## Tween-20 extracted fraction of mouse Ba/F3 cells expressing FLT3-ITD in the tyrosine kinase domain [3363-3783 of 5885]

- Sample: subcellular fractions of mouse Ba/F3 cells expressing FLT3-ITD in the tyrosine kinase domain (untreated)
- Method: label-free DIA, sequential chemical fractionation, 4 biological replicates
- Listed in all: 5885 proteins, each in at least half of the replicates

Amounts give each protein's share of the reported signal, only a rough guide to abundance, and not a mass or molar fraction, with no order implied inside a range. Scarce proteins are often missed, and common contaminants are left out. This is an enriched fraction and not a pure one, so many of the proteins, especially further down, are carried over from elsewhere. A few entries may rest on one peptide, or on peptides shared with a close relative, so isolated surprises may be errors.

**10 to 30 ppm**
2310022A10Rik; 2410004B18Rik; 3110082I17Rik; Abca3: known location: endosome and multivesicular body membrane; Abcb9: known location: lysosome; Abhd17b: known location: cell membrane and recycling endosome membrane; Abhd17c: known location: recycling endosome membrane and cell projection; Abraxas2: known location: cytoplasm and nucleus; Acbd6: known location: cytoplasm and nucleus.
Adam8: known location: membrane; Adam9: known location: cell membrane; Adck1: known location: mitochondrion; Adnp: known location: nucleus and chromosome; Agfg2; Agpat2: known location: endoplasmic reticulum; Ak1: known location: cytoplasm; Akap13: known location: cytoplasm and cytosol; Akt2: known location: cytoplasm and nucleus.
Aldoc; Alg1: known location: endoplasmic reticulum; Anapc1; Anapc16: known location: cytoplasm and nucleus; Anapc2; Anapc4: known location: nucleus; Anapc5: known location: nucleus and cytoplasm; Anapc7: known location: cytoplasm and cytoskeleton; Ankle2: known location: endoplasmic reticulum.
Ankrd28: known location: nucleus and nucleoplasm; Ankrd44; Anln: known location: nucleus and cytoplasm; Antxr2: known location: membrane; Ap1g2: known location: Golgi and cytoplasmic vesicle membrane; Arfgef2: known location: cytoplasm and membrane; Arhgap25; Arid1a: known location: nucleus; Arl5a.
Arpp19: known location: cytoplasm; Arrdc1: known location: cell membrane; Asah2: known location: cell membrane and membrane raft; Atf1: known location: nucleus; Atf6b: known location: endoplasmic reticulum and nucleus; Atf7ip: known location: nucleus; Atg4b: known location: cytoplasm and cytosol; Atn1: known location: cytoplasm and perinuclear region; Atp13a3: known location: recycling endosome membrane and early endosome membrane.
Atp9b: known location: Golgi; B3GNT2: known location: Golgi; Bag4: known location: cytoplasm; Bbc3: known location: mitochondrion; Bcas3: known location: nucleus and cytoplasm; Bcl2l11: known location: membrane and mitochondrion; Bcl7c; Becn1: known location: cytoplasm and Golgi; Bles03.
Bloc1s2: known location: cytoplasm and cytoskeleton; Bloc1s4: known location: cytoplasm; Bod1l: known location: chromosome; Borcs6: known location: lysosome; Brk1: known location: cytoplasm and cytoskeleton; Brms1: known location: nucleus and cytoplasm; Bud23: known location: nucleus and nucleoplasm; Camk2g: known location: sarcoplasmic reticulum membrane; Cbfa2t3: known location: nucleus and nucleolus.
Cbll1: known location: nucleus and nucleoplasm; Cc2d1b: known location: nucleus; Ccdc97: known location: nucleus; Ccnb2; Ccnh: known location: nucleus; Cd99l2: known location: cell membrane and cell junction; Cdc23; Cdc40: known location: nucleus; Cdk17.
Cdk5rap3: known location: endoplasmic reticulum and cytoplasm; Cdkal1: known location: endoplasmic reticulum; Cdkn1b: known location: nucleus and cytoplasm; Cept1: known location: endoplasmic reticulum and nucleus; Cetn3: known location: cytoplasm and cytoskeleton; Cggbp1: known location: nucleus; Chek1: known location: nucleus and chromosome; Chid1: known location: secreted and lysosome; Chmp1b2: known location: cytoplasm and cytosol.
Chmp2b: known location: cytoplasm and cytosol; Chpf2; Cisd1: known location: mitochondrion; Ciz1; Clec2i: known location: cell membrane; Cnnm2: known location: cell membrane; Cnot2: known location: cytoplasm and nucleus; Cnot9: known location: nucleus and cytoplasm; Cox6c: known location: mitochondrion.
Crk: known location: cytoplasm and cell membrane; Crlf2: known location: cell membrane and secreted; Crlf3: known location: cytoplasm; Csnk1g1: known location: cytoplasm; Ctdsp1: known location: nucleus; Ctnna1: known location: cytoplasm and cytoskeleton; Ctss: known location: lysosome and secreted; Cuedc1; Cutc: known location: cytoplasm and nucleus.
Cyp4f13; Dag1: known location: secreted and extracellular space; Daglb: known location: cell membrane; Dcun1d5: known location: nucleus and cytoplasm; Ddx27: known location: nucleus and nucleolus; Desi1: known location: cytoplasm and nucleus; Dffa: known location: cytoplasm; Dhdds: known location: endoplasmic reticulum; Dhrs13: known location: secreted.
Dhx36: known location: nucleus and cytoplasm; Dnajc21: known location: cytoplasm and nucleus; Dnlz: known location: mitochondrion; Dnttip2: known location: nucleus and nucleolus; Drg1: known location: nucleus and cytoplasm; Dsp: known location: cell junction and desmosome; Dusp3: known location: nucleus and cytoplasm; Dync1li2: known location: cytoplasm and cytoskeleton; Ebi3: known location: secreted.
Ehmt2: known location: nucleus and chromosome; Ei24: known location: nucleus and cytoplasm; Eif2b5: known location: cytoplasm and cytosol; Eipr1: known location: Golgi; Ell: known location: nucleus and cajal body; Elp1: known location: cytoplasm and nucleus; Elp4: known location: cytoplasm and nucleus; Emc8: known location: endoplasmic reticulum; Emg1: known location: nucleus and nucleolus.
Enah: known location: cytoplasm and cytoskeleton; Enkd1: known location: cytoplasm and cytoskeleton; Enpp5: known location: secreted and membrane; Ensa: known location: cytoplasm; Eral1: known location: mitochondrion; Erg28: known location: endoplasmic reticulum; Extl2: known location: endoplasmic reticulum; Eya3: known location: cytoplasm and nucleus; Fam111a: known location: nucleus and chromosome.
Fam177a1; Farsa: known location: cytoplasm; Fastkd2: known location: mitochondrion; Fbxl6; Fes: known location: cytoplasm and cytosol; Fibp: known location: nucleus and endomembrane system; Fosl2: known location: nucleus; Foxk1: known location: nucleus and cytoplasm; Foxp1: known location: nucleus.
Fryl; Fundc1: known location: mitochondrion; Gabbr1: known location: cell membrane and postsynaptic cell membrane; Gadd45gip1: known location: mitochondrion and nucleus; Gata2: known location: nucleus; Gclc; Ggct; Gins1: known location: nucleus and chromosome; Git1: known location: cytoplasm and presynapse.
Gk: known location: mitochondrion and nucleus; Glyr1: known location: nucleus and chromosome; Gmeb2: known location: nucleus and cytoplasm; Gmppa: known location: cytoplasm; Gng5: known location: cell membrane; Gnl2: known location: nucleus and nucleolus; Golga3: known location: cytoplasm and Golgi; Golgb1; Gosr1: known location: Golgi.
Gpatch11: known location: chromosome and centromere; Gpsm1: known location: cytoplasm and cytosol; Gss; Gtf2b: known location: nucleus and chromosome; Hat1: known location: nucleus and mitochondrion; Hectd1; Helb: known location: nucleus and cytoplasm; Hells: known location: nucleus; Herc4: known location: cytoplasm and cytosol.
Hmg20a: known location: nucleus; Hmga1: known location: nucleus and chromosome; Hmgcs1: known location: cytoplasm; Hs1bp3; Hs6st1: known location: membrane; Hsbp1: known location: nucleus; Hyi; Hypk: known location: nucleus and cytoplasm; Ifnar2: known location: cell membrane and secreted.
Igsf8: known location: cell membrane; Ikzf2: known location: nucleus; Ints11: known location: nucleus and cytoplasm; Jagn1: known location: endoplasmic reticulum; Jmy: known location: nucleus and cytoplasmic vesicle; Kat7: known location: nucleus and chromosome; Kctd9; Kdm2a: known location: nucleus and nucleoplasm; Kdm4b: known location: nucleus.
Kdm5c: known location: nucleus; Kif13b; Kif23: known location: nucleus and cytoplasm; Kpna4: known location: cytoplasm and nucleus; Las1l: known location: nucleus and nucleolus; Lfng: known location: Golgi; Lipe: known location: cell membrane and membrane; Lrch3: known location: cytoplasm; Lrp10: known location: membrane and coated pit.
Lrrc8c: known location: cell membrane and endoplasmic reticulum; Lyz2: known location: secreted; Mamdc2: known location: secreted and extracellular space; Map1s: known location: nucleus and cytoplasm; Map3k20: known location: cytoplasm and nucleus; Mark2: known location: cell membrane and lateral cell membrane; Mbd2: known location: nucleus and chromosome; Me1: known location: cytoplasm; Mettl18: known location: cytoplasm and cytosol.
Mettl27; Mettl3: known location: nucleus and cytoplasm; Mff: known location: mitochondrion and peroxisome; Mfsd1: known location: lysosome; Mgat1: known location: Golgi and cytoplasm; Mgrn1: known location: early endosome and cytoplasm; Micu1: known location: mitochondrion; Micu2: known location: mitochondrion; Mief1: known location: mitochondrion.
Mier1: known location: nucleus; Mlh1: known location: nucleus and chromosome; Mnat1: known location: nucleus; Morc3: known location: nucleus and nucleoplasm; Mpi: known location: cytoplasm; Mre11: known location: nucleus and chromosome; Mrpl2: known location: mitochondrion; Mrpl3: known location: mitochondrion; Mrpl30: known location: mitochondrion.
Mrpl32: known location: mitochondrion; Mrpl42: known location: mitochondrion; Mtr: known location: cytoplasm; Mvp: known location: cytoplasm and nucleus; Myo1b; Myo5a; Nat10: known location: nucleus and nucleolus; Nat2: known location: cytoplasm; Nbn: known location: nucleus and chromosome.
Ncoa6: known location: nucleus; Ncor2: known location: nucleus; Ndufaf4: known location: mitochondrion and membrane; Ndufb5: known location: mitochondrion; Nelfe: known location: nucleus and chromosome; Nfatc2ip: known location: nucleus and cytoplasm; Nfya: known location: nucleus; Nkapd1; Nmt2: known location: cytoplasm and membrane.
Nnt: known location: mitochondrion; Nosip: known location: cytoplasm and nucleus; Nqo2: known location: cytoplasm; Nr2c2: known location: nucleus; Nub1: known location: nucleus; Numb: known location: cell membrane and endosome membrane; Nup107: known location: nucleus and nuclear pore complex; Nup133: known location: nucleus and nuclear pore complex; Nup43: known location: chromosome and centromere.
Optn: known location: cytoplasm and perinuclear region; Osbpl3: known location: endoplasmic reticulum and cytoplasm; Osgep: known location: cytoplasm and nucleus; Padi2: known location: cytoplasm; Pak1ip1: known location: nucleus and nucleolus; Parg: known location: nucleus; Parvb: known location: cell junction and focal adhesion; Patl1: known location: cytoplasm and p-body; Pcdhb3.
Pcif1: known location: nucleus; Pctp: known location: cytoplasm; Pcyt1a: known location: cytoplasm and cytosol; Pdcd2: known location: nucleus; Pdp1: known location: mitochondrion; Pdxp: known location: cytoplasm and cytosol; Pef1: known location: cytoplasm and endoplasmic reticulum; Pepd; Pex1: known location: cytoplasm and cytosol.
Pex16: known location: peroxisome; Pgam5: known location: mitochondrion; Pgm3; Phf6: known location: nucleus and nucleolus; Pik3r1; Pithd1: known location: cytoplasm; Plekhb2: known location: recycling endosome membrane; Pmvk: known location: cytoplasm and cytosol; Pnkp: known location: nucleus.
Pnpla2: known location: lipid droplet and cell membrane; Pnpla8: known location: endoplasmic reticulum and mitochondrion; Pole: known location: nucleus; Polr1a: known location: nucleus and nucleolus; Polr1e: known location: nucleus and nucleolus; Pomk: known location: endoplasmic reticulum; Ppfia1; Ppip5k2: known location: cytoplasm and cytosol; Ppp1r12c: known location: cytoplasm and cytoskeleton.
Ppp1r13l: known location: cytoplasm and nucleus; Ppp1r18: known location: cytoplasm and cytoskeleton; Ppp2r5d; Ppp4r3a: known location: cytoplasm and cytoskeleton; Ppp5c: known location: nucleus and cytoplasm; Prepl: known location: cytoplasm and cytosol; Prkaa1: known location: cytoplasm and nucleus; Psmg1: known location: cytoplasm and endoplasmic reticulum; Pstpip1: known location: cytoplasm and perinuclear region.
Pten: known location: cytoplasm and nucleus; Ptp4a2: known location: cell membrane and early endosome; Ptpn2: known location: endoplasmic reticulum and nucleus; Ptpn23: known location: nucleus and cytoplasm; Pum1: known location: cytoplasm and p-body; Qsox2: known location: membrane; Qtrt1: known location: cytoplasm and mitochondrion; R3hdm1; Rab22a: known location: endosome membrane and cell membrane.
Rab29: known location: cell membrane and cytoplasm; Rab9a: known location: cell membrane and endoplasmic reticulum; Rabggta; Rabl6: known location: nucleus and cytoplasm; Rad1: known location: nucleus; Rad23a: known location: nucleus; Ranbp9: known location: cytoplasm and cell membrane; Rasa1; Rasgrp2: known location: cytoplasm and cytosol.
Rbbp6: known location: nucleus and nucleolus; Rbm33: known location: nucleus and cytoplasm; Rbm38: known location: cytoplasm and cytosol; Rcor2: known location: nucleus; Rdh10: known location: microsome membrane and endoplasmic reticulum; Reep3: known location: endoplasmic reticulum; Rhbdd1: known location: endoplasmic reticulum and mitochondrion; Riox2: known location: nucleus and nucleolus; Romo1: known location: mitochondrion.
Rpp40: known location: nucleus and nucleolus; Rrp12: known location: nucleus and nucleolus; Rrp15; S100pbp: known location: nucleus; Saal1: known location: nucleus; Sapcd2: known location: cytoplasm and nucleus; Saraf: known location: endoplasmic reticulum; Sash3; Scamp1: known location: Golgi and recycling endosome membrane.
Scrn3; Sdad1: known location: nucleus and nucleolus; Sec11c: known location: endoplasmic reticulum; Sell: known location: cell membrane; Setdb1: known location: nucleus and chromosome; Sike1: known location: cytoplasm; Slbp: known location: cytoplasm and nucleus; Slc25a11: known location: mitochondrion; Slc25a12: known location: mitochondrion.
Slc27a4: known location: endoplasmic reticulum; Slc31a1: known location: cell membrane and early endosome membrane; Slc36a2: known location: cell membrane and endoplasmic reticulum; Slc39a10: known location: cell membrane and apical cell membrane; Slc7a6: known location: cell membrane; Sltm: known location: nucleus; Smarcad1: known location: nucleus and chromosome; Smarcc2: known location: nucleus; Smg9.
Smyd5: known location: cytoplasm; Snx25: known location: endosome membrane; Soga1; Spag9: known location: cytoplasm and perinuclear region; Spata5; Spin1: known location: nucleus and cytoplasm; Sra1: known location: nucleus and cytoplasm; Srfbp1: known location: cytoplasm and perinuclear region; Sssca1.
Stat2: known location: cytoplasm and nucleus; Surf6: known location: nucleus and nucleoplasm; Swi5: known location: nucleus; Syf2: known location: nucleus; Syk: known location: cell membrane and cytoplasm; Synrg: known location: cytoplasm and cytosol; Sys1: known location: Golgi; Tab1: known location: cytoplasm and cytosol; Taok3: known location: cytoplasm and cell membrane.
Tbcc: known location: cytoplasm; Tbl1xr1: known location: nucleus; Tcf19: known location: nucleus; Tdp1: known location: nucleus and cytoplasm; Tdp2: known location: nucleus and pml body; Tenm1: known location: cell membrane and cytoplasm; Thada; Thbs1: known location: secreted and cell surface; Tiprl: known location: cytoplasm.
Tmlhe: known location: mitochondrion; Tnfrsf26: known location: membrane; Tnfrsf9: known location: cell membrane; Tpx2: known location: nucleus and cytoplasm; Trabd; Trappc5: known location: Golgi and endoplasmic reticulum; Trip10: known location: cytoplasm and cytoskeleton; Trmu: known location: mitochondrion; Tsr2.
Ttc39b; Txnrd3: known location: cytoplasm and nucleus; Tyw1; Ubr4: known location: cytoplasm and cytoskeleton; Uck2; Ugdh; Uimc1: known location: nucleus; Unc119b: known location: cell projection and cilium; Uqcc1: known location: mitochondrion and cytoplasmic vesicle.
Uqcr10: known location: mitochondrion; Urb1: known location: nucleus and nucleolus; Usf2: known location: nucleus; Usp4: known location: cytoplasm and nucleus; Usp48: known location: cytoplasm and nucleus; Virma: known location: nucleus and nucleoplasm; Vps11: known location: late endosome membrane and lysosome; Wdr18: known location: nucleus and nucleolus; Wdr26: known location: cytoplasm and nucleus.
Wdr36; Wdr77: known location: nucleus and cytoplasm; Wdr89; Wdr91: known location: early endosome membrane and late endosome membrane; Yif1b: known location: endoplasmic reticulum and Golgi; Zbtb33: known location: nucleus; Zbtb8os; Zc3h15: known location: cytoplasm and nucleus; Zcchc10.
Zdhhc20: known location: Golgi and cell membrane; Zdhhc6: known location: endoplasmic reticulum; Zeb1: known location: nucleus; Zfp91: known location: nucleus; Zfyve27: known location: recycling endosome membrane and endoplasmic reticulum; Zhx2: known location: nucleus; Zmym3: known location: nucleus.